# Centaurin-gamma-1A (CenG1A) in Drosophila melanogaster

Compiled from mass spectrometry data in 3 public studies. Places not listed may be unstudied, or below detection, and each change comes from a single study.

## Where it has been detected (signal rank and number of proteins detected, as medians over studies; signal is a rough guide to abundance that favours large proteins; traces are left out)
prepupa [no. 4100 of 6900 (1 study)]

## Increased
Drosophila S2R+ cells; Virilizer knockdown vs lacZ control knockdown: quantified only in Vir knockdown (n=4)

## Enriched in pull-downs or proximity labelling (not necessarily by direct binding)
nuclear extracts of Drosophila S2 cells; hangover-GFP anti-GFP IP vs untagged control anti-GFP IP: 10× (n=3)